# Predicted gene, EG434179 (Zfp975), Mus musculus

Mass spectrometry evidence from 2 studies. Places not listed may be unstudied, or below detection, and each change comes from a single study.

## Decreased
- mouse embryonic stem cells (E14TG2a) differentiated towards epiblast-like cells | 48 h of epiblast-like cell induction vs untreated | 1.6-fold (n=4)
- mouse embryonic stem cells (E14TG2a) differentiated towards epiblast-like cells | 72 h of epiblast-like cell induction vs untreated | 3.1-fold (n=4)
- mouse embryonic stem cell-derived gastruloids | 96 h vs 0 h | quantified only in 0 h (n=3)
- mouse embryonic stem cell-derived gastruloids | 120 h vs 0 h | quantified only in 0 h (n=3)